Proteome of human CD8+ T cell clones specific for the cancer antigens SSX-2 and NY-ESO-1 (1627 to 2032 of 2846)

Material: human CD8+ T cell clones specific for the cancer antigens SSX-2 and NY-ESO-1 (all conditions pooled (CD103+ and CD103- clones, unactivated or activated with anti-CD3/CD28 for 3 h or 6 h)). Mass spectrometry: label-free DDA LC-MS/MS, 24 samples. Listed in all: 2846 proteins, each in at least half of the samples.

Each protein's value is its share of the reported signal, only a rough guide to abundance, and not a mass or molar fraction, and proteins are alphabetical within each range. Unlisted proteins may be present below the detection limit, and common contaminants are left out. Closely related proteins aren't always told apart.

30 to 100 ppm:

AAK1
AASDHPPT
ABI1
ABI3
ACAA1
ACOT1
ACOT9
ADAM10
ADD3
AGFG1
AGO2/AGO3/AGO4
AGPAT5
AHCYL1/AHCYL2
ALAD
ALDH16A1
ALDH18A1
ALG12
ANK1
AOAH
AP2S1
AP3B1
AP3M1
ARFGAP2
ARHGEF2
ARIH2
ARL1
ARPC5L
ARRB2
ATG3
ATP13A1
ATP6V1E1/ATP6V1E2
ATP6V1H
BACC1
BAG6
BAK1
BCL2
BDH1
BRD4
BROX
C11orf54
CAMK2D/CAMK2A
CAPRIN1
CASP6
CBL
CBX5
CCS
CD82
CDC27
CDC5L
CDK11A
CDKN2AIP
CERS2
CFAP20
CHDH
CIAPIN1
CLINT1
CLPTM1
CMPK2
CNOT1
CNPY2
COMT
COPS3
COPS4
COPS5
COPS8
COX7A2
CPT2
CSDE1
CSNK2A2
CTSG
CUL3
CWF19L1
CYB5R1
CYCS
CYFIP1
DBR1
DBT
DCUN1D1
DDX3Y/DDX4
DDX60/DDX60L
DGLUCY
DHRS4
DNMT1
DNPH1
DTD1
EDF1
EIF2A
EIF4G2
ELF1
EML3
ERI1
ETFDH
EVI2B
FAHD2A/FAHD2B
FAM114A2
FAM162A
FAM3C
FECH
FGD3
FIP1L1
FKBP11
FNTA
FSCN1
GALC
GHITM
GLG1
GMIP
GNPDA2
GOLGA3
GPR171
GSN
HAT1
HEATR5B
HIBADH
HLA-H
HMGCL
HPCAL1
HSD17B11
HUWE1
INPP4A
INPP5K
INTS6
ITGA2B
ITGAM
ITSN2
JUP/CTNNB1
KTN1
LACTB
LARP1/LARP1B
LMF2
LSM4
LSM7
MALT1
MAN2B2
MAP1S
MAP2K4
MCCC1
MCM2
MCM4
MCM5
MEMO1
MICAL1
MSI2
MT-CYB
MTAP
MYCBP2
MYG1
MYO9B
NAA10/NAA11
NAAA
NCK1
NCLN
NCOA5
NDUFA8
NDUFB8
NDUFS4
NFATC2
NHLRC3
NHP2
NMT2
NPEPL1
NPLOC4
NT5C
NUDT1
NUP155
NUP205/GRM1
NUP50
NUP54
NUP62
NUP98
OGFR
OTULINL
PACSIN2
PARP9
PARVG
PDPR
PEF1
PFAS
PGLS
PIP4K2C
PITHD1
PITRM1
PLCG1
PLRG1
PNPO
POGLUT1
POR
PPIL1
PPP1R2/PPP1R2B
PREB
PRMT5
PRP4K
PRPF38B
PRPF6
PRPSAP1
PSAT1
PTDSS1
PTPRJ
PYM1
RAB18
RAB5A
RABL6
RAC1
RAD21
RANBP2/RGPD4/RGPD1
RANBP3
RAP2C
RAVER1
RBM4/RBM4B
RDH11/RDH12
RGS19
RIC8A/RIC8B
ROCK1
RPIA
RPRD1B/RPRD1A
RPS6KA1
RRAGC/RRAGD
RTF1
RTRAF
RUNX3
S100A8
SAMD9
SBDS
SCFD1
SCLY
SCYL2
SEH1L
SHMT1
SIN3A
SLAMF1
SLC25A18
SLC2A1
SLC35F6
SLTM
SMAD3
SMAP2
SMARCA2
SMARCB1
SMARCD2/SMARCD3
SMARCE1
SNW1
SNX2
SNX6
SPTBN1/SPTB
SRGN
SRSF9
STAT2
STK17B
STK26/STK25
STRN
SUPT5H
SYNE1
TAOK3
TAPBPL
TBC1D5
TERF2IP
TIA1
TIMM50
TKFC
TM9SF2
TM9SF4
TMEM208
TNPO2
TOMM22
TRADD
TRAT1
TRIM22
TRNT1
TSC22D4
TSFM
TSG101
TTN
TXNDC12
TXNRD2
UBASH3A
UBE2D2
UCHL3
UFD1
UFM1
UGDH
UGGT2
UNC45A
UQCRB
USP9X/USP9Y
VPS13C
VPS16
VPS26A
VPS26B
WDR44
WDR5
WDR77
WIPF1
XPC
YLPM1
YTHDF3
ZRANB2

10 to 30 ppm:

AACS
AGA
AMPD3
AP3S1
ARFGAP1
ARFIP1
ARIH1
ASH2L
BANF1
BTF3L4
CARD11/CARD9
CCDC88B
CCR5
CD84
CDK5RAP3
CHERP
CHID1
CLPP
COASY
CPSF1
CTCF
CUL1
CUL4B
CYB561D2
DNAJB1
ENTPD1
EXOSC2
EXOSC7
FIS1
FTO
FUBP3
GABPA
GBF1
GGA3/GGA2
GLRX
GM2A
GRIPAP1
HACD2
IPO9
ITGB3
KIAA2013
KPNA3
LGALS3
LYAR
MAP2K3/MAP2K6
MAPK9/MAPK10
MFSD10
MSH2
NAA15
NDUFA13
NDUFB5
NDUFB9
NEK7
NFATC3
NFYC
NTPCR
NUDCD1
NUDT2
OGA
ORAI1
PAF1
PARP4
PDE12
PDXP
PFDN4
PGRMC1
PLA2G4A
PMM2
PNPT1
PPAT
PPM1B
PPME1
PPP2R5D
PPP3CB
PPP6R3
QRICH1
RAE1
RALB
RASSF5
RBM15
RBM17
RBM26
RP2
SAFB2
SDC4
SEC63
SELENBP1
SELENOH
SH3GL1
SHFL
SLC33A1
SNAP23
SNX17
STRN4
TANK
TBC1D15
TBL2
TCIRG1
TFCP2/UBP1
TMEM30A
TMEM33
TRIM21
TXNL4A
U2SURP
UMPS
UPF2
WASHC2C
WDR37
YKT6
ZC3H18